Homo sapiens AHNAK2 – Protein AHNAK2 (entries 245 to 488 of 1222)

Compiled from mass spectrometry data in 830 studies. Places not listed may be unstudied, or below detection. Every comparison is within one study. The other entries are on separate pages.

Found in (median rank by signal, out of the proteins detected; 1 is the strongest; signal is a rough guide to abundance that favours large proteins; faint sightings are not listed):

- MDA-MB-435 cells — rank 600 of 2000 (1 study)
- LM3 cells — rank 990 of 5300 (1 study)
- sputum — rank 600 of 1900 (2 studies, 570 to 640)
- KM12 cells — rank 1100 of 6700 (1 study)
- MDA-MB-231 cells — rank 960 of 4700 (31 studies, middle half 500 to 1400)
- DKFZ-BT66 cells — rank 1100 of 5700 (1 study)
- pancreatic tumor — rank 1000 of 5100 (4 studies, 950 to 1100)
- intracellular in epithelial cells (Pseudomonas aeruginosa with Homo sapiens) — rank 920 of 4200 (1 study)
- gingiva — rank 540 of 1400 (1 study)
- U251 cells — rank 1100 of 5400 (3 studies, 800 to 3100)
- skin organoid epidermis — rank 1200 of 7100 (1 study)
- Merkel cell carcinoma xenograft tumor (Homo sapiens with Mus musculus) — rank 1500 of 11000 (1 study)
- alveolar type 2 epithelial cells — rank 750 of 2600 (1 study)
- urinary bladder — rank 1000 of 4600 (1 study)
- aortic valve — rank 920 of 3800 (1 study)
- pancreatic ductal adenocarcinoma xenograft (Homo sapiens with Mus musculus) — rank 800 of 2800 (1 study)
- SK-N-SH cells (Homo sapiens with West Nile virus) — rank 860 of 3200 (1 study)
- breast cell lines — rank 730 of 2300 (1 study)
- SGBS preadipocytes — rank 770 of 2600 (1 study)
- PC-3 and PC-3M cells — rank 780 of 2600 (1 study)
- ES-2 cells — rank 1100 of 4800 (1 study)
- SK-N-SH cells (Homo sapiens with Japanese encephalitis virus) — rank 880 of 3200 (1 study)
- femoral artery — rank 940 of 3600 (1 study)
- HFFF-TERT fibroblasts — rank 1300 of 6900 (2 studies, 770 to 1900)
- NCI-H292 cells — rank 1200 of 6000 (1 study)
- hippocampus — rank 1000 of 4100 (4 studies, 620 to 2000)
- MRC-5 cells (Homo sapiens with Simian adenovirus Y25 with Severe acute respiratory syndrome coronavirus 2) — rank 1300 of 5900 (1 study)
- A-498 cells — rank 1200 of 5300 (2 studies, 140 to 2300)
- PNT1A cells — rank 1200 of 5300 (1 study)
- meningioma — rank 770 of 2100 (1 study)
- pancreatic ductal adenocarcinoma cells — rank 630 of 1400 (1 study)
- BT-474 cells — rank 1300 of 6100 (3 studies, 66 to 3000)
- fibroblastic foci — rank 860 of 2700 (1 study)
- skeletal muscle fibers — rank 890 of 2800 (2 studies, 420 to 1400)
- temporal cortex — rank 1200 of 4800 (2 studies, 570 to 1800)
- ovarian tumor — rank 1400 of 7300 (3 studies, 710 to 2700)
- muscle-tendon tissue — rank 930 of 3000 (1 study)
- medulla oblongata — rank 920 of 2900 (1 study)
- HFFF-TERT fibroblasts (Homo sapiens with Vaccinia virus) — rank 1400 of 6900 (2 studies, 810 to 2000)
- Capan-2 cells — rank 840 of 2400 (3 studies, 200 to 1500)
- MDA-MB-468 cells — rank 1400 of 6200 (4 studies, 930 to 2600)
- olfactory neuroepithelial cells — rank 940 of 2900 (1 study)
- SK-MEL-2 cells — rank 1400 of 6600 (1 study)
- CaOV3 cells — rank 1300 of 5000 (1 study)
- mitral valve — rank 970 of 3000 (1 study)
- MEG-01 cells — rank 1500 of 7400 (1 study)
- Caco-2 cells (Homo sapiens with Severe acute respiratory syndrome coronavirus 2) — rank 1400 of 6300 (2 studies, 900 to 2000)
- myoblasts — rank 1000 of 3400 (1 study)
- umbilical vein endothelial cells — rank 1200 of 4100 (6 studies, 410 to 1500)
- HFF-1 cells — rank 1300 of 5400 (3 studies, 1100 to 2000)
- myoblasts (Homo sapiens with Zika virus) — rank 1100 of 3300 (1 study)
- myotubes — rank 1100 of 3700 (2 studies, 530 to 1700)
- prostate cancer cells — rank 1600 of 7100 (3 studies, 700 to 4200)
- meninges — rank 930 of 2400 (1 study)
- TIG-3 cells — rank 1600 of 6700 (1 study)
- colon — rank 1300 of 4400 (6 studies, 900 to 1700)
- NCI-H2030 cells — rank 1400 of 5600 (2 studies, 1200 to 1700)
- iPSC-derived neurons — rank 1700 of 8100 (3 studies, 1500 to 3100)
- dorsolateral prefrontal cortex — rank 1000 of 2800 (1 study)
- MRC-5 cells — rank 1300 of 4700 (2 studies, 1200 to 1500)
- iPSC-derived retinal pigment epithelium — rank 1700 of 7600 (1 study)
- HUVEC-CS cells — rank 1500 of 5900 (1 study)
- lung tumor — rank 1500 of 5700 (4 studies, 290 to 2900)
- dermal interstitial fluid — rank 710 of 1300 (1 study)
- H441 cells — rank 1700 of 7600 (3 studies, 270 to 2700)
- LN-229 cells — rank 1100 of 2900 (1 study)
- gingival crevicular fluid (Homo sapiens with microbial community) — rank 1000 of 2500 (1 study)
- pancreas — rank 1600 of 6200 (3 studies, 720 to 3000)
- HepG2 cells — rank 1700 of 7500 (6 studies, 340 to 4600)
- THP-1 macrophages — rank 1600 of 6300 (2 studies, 200 to 3100)
- H4 cells — rank 1500 of 5100 (1 study)
- RPTEC/TERT1 cells — rank 1300 of 4000 (1 study)
- SW1710 cells — rank 1000 of 2500 (1 study)
- HPAC cells — rank 1000 of 2400 (1 study)
- pluripotent stem cells — rank 1600 of 5600 (1 study)
- carotid artery — rank 970 of 2200 (1 study)
- WI-38 cells — rank 1100 of 2500 (1 study)
- liver sinusoidal endothelial cells — rank 1700 of 6800 (1 study)
- cardiac fibroblasts — rank 1200 of 3200 (2 studies, 270 to 2100)
- dermal lymphatic endothelial cells — rank 1500 of 4600 (1 study)
- PEO1 cells — rank 1700 of 6300 (1 study)
- 22Rv1 cells — rank 1600 of 5900 (4 studies, 450 to 2700)
- GP2d cells — rank 1800 of 6700 (1 study)
- transplanted colon organoids — rank 1500 of 4700 (1 study)
- SK-MEL-28 cells — rank 2300 of 11000 (1 study)
- PeTa cells — rank 1300 of 3700 (1 study)
- ReN-derived astrocytes — rank 1100 of 2300 (1 study)
- monocyte-derived macrophages — rank 1700 of 5800 (3 studies, 1400 to 2900)
- brainstem — rank 1400 of 4000 (1 study)
- NCI-H23 cells — rank 1700 of 6100 (2 studies, 1700 to 1800)
- heart — rank 1200 of 2800 (1 study)
- LS180 cells — rank 2300 of 11000 (1 study)
- SH-SY5Y cells — rank 2000 of 7800 (6 studies, 510 to 6200)
- iPSC-derived endothelial cells — rank 1800 of 6700 (1 study)
- left atrium — rank 1600 of 5300 (1 study)
- hippocampal graft (Homo sapiens with Mus musculus) — rank 2000 of 7600 (1 study)
- stratum corneum — rank 1300 of 3500 (1 study)
- IGROV1 cells — rank 1600 of 5200 (1 study)
- left ventricle — rank 1800 of 6100 (2 studies, 1200 to 2400)
- dental pulp stem cells — rank 1500 of 4400 (1 study)
- MKN45 cells — rank 1100 of 2400 (1 study)
- urine — rank 1100 of 2300 (2 studies, 980 to 1200)
- QH cells — rank 1400 of 3500 (1 study)
- lung — rank 1600 of 4700 (7 studies, 610 to 3000)
- OVSAHO cells — rank 1700 of 5000 (1 study)
- perirhinal cortex — rank 1700 of 4900 (1 study)
- breast — rank 1800 of 5900 (3 studies, 420 to 3400)
- Huh7 cells — rank 2000 of 7200 (5 studies, 910 to 2500)
- anus — rank 1200 of 2600 (1 study)
- enteroids — rank 1900 of 6300 (1 study)
- RH36 cells — rank 1600 of 4300 (1 study)
- stem cell-derived cardiomyocyte aggregates — rank 1500 of 4000 (1 study)
- bone marrow stromal stem cells — rank 1500 of 3700 (1 study)
- Caco-2 cells — rank 2100 of 7100 (2 studies, 1900 to 2300)
- WaGa cells (Homo sapiens with Merkel cell polyomavirus) — rank 1600 of 4200 (1 study)
- Ishikawa cells — rank 1600 of 3900 (1 study)
- glioma stem cells — rank 2100 of 7000 (3 studies, 1000 to 3400)
- melanoma tumor — rank 1300 of 2700 (1 study)
- bone marrow mesenchymal progenitor cells — rank 1500 of 3500 (1 study)
- SiHa cells (Homo sapiens with Human papillomavirus type 16) — rank 1600 of 3900 (1 study)
- small airway — rank 1300 of 2600 (1 study)
- SCaBER cells — rank 1900 of 5400 (1 study)
- neural stem cell spheroids — rank 1300 of 2600 (1 study)
- carotid atherosclerotic plaque — rank 1700 of 4400 (1 study)
- subcutaneous adipose tissue — rank 1500 of 3600 (2 studies, 520 to 2500)
- high-grade glioma — rank 1500 of 3500 (2 studies, 1200 to 1800)
- uterine fluid — rank 1300 of 2400 (1 study)
- podocytes — rank 1300 of 2700 (2 studies, 1300 to 1400)
- epithelial cells — rank 1400 of 2900 (1 study)
- heart left ventricle — rank 1400 of 3100 (3 studies, 680 to 3500)
- NIH:OVCAR-3 cells — rank 1800 of 4900 (1 study)
- PSN1 cells — rank 2500 of 8900 (1 study)
- sensorimotor cortex — rank 1500 of 3200 (1 study)
- entorhinal cortex — rank 1900 of 4800 (1 study)
- MOLT-4 cells — rank 2100 of 6100 (1 study)
- Caki-2 cells — rank 1600 of 3300 (1 study)
- Hs 766T cells — rank 1400 of 2700 (1 study)
- cardiac organoids — rank 2200 of 6600 (1 study)
- brain — rank 1900 of 4500 (4 studies, 350 to 4000)
- substantia nigra — rank 2000 of 5000 (2 studies, 1100 to 2900)
- breast tumor — rank 1800 of 4400 (6 studies, 230 to 2300)
- HSC-6 cells — rank 1600 of 3200 (1 study)
- NCI-H1650 cells — rank 1600 of 3300 (1 study)
- internal thoracic artery endothelial cells — rank 1600 of 3000 (1 study)
- BEAS-2B cells — rank 2000 of 5100 (2 studies, 1100 to 3000)
- HFE145 cells — rank 1400 of 2400 (1 study)
- bile duct — rank 2000 of 4600 (1 study)
- JSQ-3 cells — rank 1600 of 3300 (1 study)
- NCH82 cells — rank 1500 of 2600 (1 study)
- colon cancer cells — rank 2300 of 6100 (1 study)
- colorectal tumor — rank 2100 of 5100 (4 studies, 1000 to 2500)
- skeletal muscle — rank 2100 of 4900 (2 studies, 1800 to 2400)
- neuroepithelial stem cells — rank 1700 of 3200 (1 study)
- liver metastasis — rank 2600 of 7000 (1 study)
- colorectal cancer organoid cells — rank 1700 of 3000 (1 study)
- RD cells — rank 2700 of 7700 (2 studies, 2600 to 2900)
- middle temporal gyrus — rank 1800 of 3200 (1 study)
- frontal cortex — rank 2000 of 3900 (4 studies, 1700 to 2900)
- OVCAR-3 cells — rank 2900 of 8700 (2 studies, 2200 to 3700)
- articular chondrocytes — rank 2700 of 7200 (1 study)
- iPSC-derived myoblasts — rank 2400 of 5700 (1 study)
- adipose-derived stem cells — rank 1800 of 3100 (1 study)
- exocrine pancreas parenchyma — rank 1600 of 2500 (1 study)
- HCT116 cells — rank 2500 of 6100 (18 studies, middle half 1800 to 3500)
- colon mucosa — rank 2100 of 4200 (3 studies, 1400 to 2300)
- embryoid bodies — rank 3100 of 9500 (1 study)
- prostate — rank 1600 of 2500 (1 study)
- DAOY cells — rank 2500 of 5900 (2 studies, 1600 to 3400)
- ovarian carcinoma — rank 2200 of 4400 (1 study)
- HEK293T cells — rank 2800 of 7600 (7 studies, 190 to 5900)
- HEK293 cells — rank 3000 of 8500 (8 studies, middle half 2000 to 3700)
- cartilage chondrocytes — rank 1800 of 3100 (1 study)
- induced neurons — rank 2900 of 7800 (2 studies, 2700 to 3100)
- AC16 cells — rank 2600 of 6500 (2 studies, 1200 to 4100)
- right atrium — rank 2400 of 5200 (2 studies, 1800 to 3000)
- trophoblast stem cells — rank 2200 of 4400 (1 study)
- OE33 cells — rank 2300 of 4600 (2 studies, 1700 to 2800)
- KURAMOCHI cells — rank 2400 of 5100 (1 study)
- adrenal gland — rank 2500 of 5600 (2 studies, 1300 to 3700)
- OVCAR-8 cells — rank 2700 of 6000 (3 studies, 600 to 3400)
- lentoid bodies — rank 3200 of 8700 (1 study)
- BT-20 cells — rank 3100 of 8100 (1 study)
- SF188 cells — rank 1800 of 2800 (1 study)
- MCF-7 cells — rank 2800 of 6400 (7 studies, 1200 to 4800)
- liver — rank 2600 of 5400 (6 studies, 87 to 3300)
- tonsil — rank 2500 of 5000 (1 study)
- temporal lobe — rank 2200 of 3800 (1 study)
- EBC-1 cells — rank 2500 of 5000 (2 studies, 1600 to 3400)
- H460 cells — rank 1900 of 3000 (1 study)
- nasal mucosa — rank 2300 of 4000 (1 study)
- A375 cells — rank 3000 of 6800 (5 studies, 150 to 4400)
- D283 Med cells — rank 3500 of 9600 (1 study)
- BeWo b30 cells — rank 2100 of 3400 (1 study)
- cerebellum — rank 2200 of 3800 (1 study)
- NB1 cells — rank 3300 of 8300 (2 studies, 3200 to 3400)
- NCI-H838 cells — rank 2100 of 3100 (1 study)
- pancreatic neuroendocrine neoplasm — rank 3100 of 7000 (1 study)
- H1792 cells — rank 2000 of 2900 (1 study)
- SW480 and SW620 cells — rank 2300 of 3700 (1 study)
- COR-L24 cells — rank 3500 of 8500 (1 study)
- Jurkat cells — rank 3100 of 6800 (3 studies, 1800 to 5300)
- colon goblet cells — rank 3100 of 6800 (1 study)
- occipital cortex — rank 2300 of 3800 (1 study)
- CA1 region of hippocampus — rank 2800 of 5300 (1 study)
- glioblastoma stem cells — rank 2300 of 3400 (1 study)
- cardiac microtissue — rank 2200 of 3300 (1 study)
- pancreatic stellate cells — rank 2500 of 4200 (1 study)
- cultured adipocytes — rank 3000 of 6000 (1 study)
- urothelial tumoroids — rank 2400 of 3800 (1 study)
- thyroid gland — rank 2500 of 4100 (2 studies, 2500 to 2600)
- sperm — rank 3000 of 5600 (2 studies, 850 to 5100)
- liver spheroids — rank 3100 of 5900 (1 study)
- SW480 cells — rank 3200 of 6400 (4 studies, 1600 to 4700)
- temporal artery — rank 2600 of 4200 (1 study)
- H4 neuroglioma cells — rank 2400 of 3500 (1 study)
- tumor-associated macrophages — rank 2800 of 4700 (2 studies, 1400 to 4200)
- colon organoids — rank 3600 of 7500 (1 study)
- parietal cortex — rank 2500 of 3700 (1 study)
- choroid plexus organoids — rank 3300 of 6300 (1 study)
- MelJuSo cells — rank 3500 of 6700 (1 study)
- cortical organoids — rank 3300 of 5400 (2 studies, 3200 to 3300)
- iPSC-derived cardiomyocytes — rank 3500 of 6300 (4 studies, 2000 to 4800)
- intestinal epithelial cell monolayers — rank 3300 of 5500 (1 study)
- iPSC-derived macrophages — rank 4400 of 9100 (1 study)
- placenta barrier model — rank 3900 of 7000 (1 study)
- iPSC-derived cortical neurons — rank 3100 of 4600 (1 study)
- DLD-1 cells — rank 4500 of 9300 (2 studies, 4100 to 4900)
- OECM-1 cells — rank 3800 of 6700 (1 study)
- HAP1 cells — rank 4100 of 7600 (1 study)
- cerebral organoids — rank 4200 of 7500 (3 studies, 2000 to 4300)
- OV231 cells — rank 4200 of 7200 (1 study)
- CD34+ hematopoietic stem/progenitor cells — rank 4200 of 7000 (1 study)
- SK-N-BE(2) cells — rank 3900 of 6000 (1 study)
- iPSC-derived cardiac cells — rank 4200 of 6800 (1 study)
- SW1463 cells — rank 4900 of 8600 (1 study)
- medulloblastoma — rank 4600 of 7200 (1 study)
- OV81.2 cells — rank 4700 of 7200 (1 study)
- HEK293 Flp-In cells — rank 5100 of 8400 (1 study)
- prostate cancer organoids — rank 4700 of 7100 (1 study)
- HT-29 cells — rank 5200 of 8600 (2 studies, 4500 to 5900)
- NCI-H660 cells — rank 5500 of 9500 (1 study)
- RKO cells — rank 4900 of 7300 (1 study)
- KCNR cells — rank 5900 of 8700 (1 study)
- T-REx-293 cells — rank 6100 of 8900 (1 study)